GAPDHS (Glyceraldehyde-3-phosphate dehydrogenase), Equus caballus

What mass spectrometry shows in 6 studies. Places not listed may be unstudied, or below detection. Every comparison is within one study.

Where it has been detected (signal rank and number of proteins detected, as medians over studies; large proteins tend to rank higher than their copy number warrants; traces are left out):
sperm | rank 20 of 190 (2 studies, 5 to 36)
seminal plasma | rank 230 of 550 (1 study)
articular cartilage | rank 1000 of 3000 (1 study)
dental pulp | rank 600 of 880 (1 study)
left atrium | rank 2300 of 4500 (1 study)
right atrium | rank 2400 of 4800 (1 study)
right ventricle | rank 2900 of 4600 (1 study)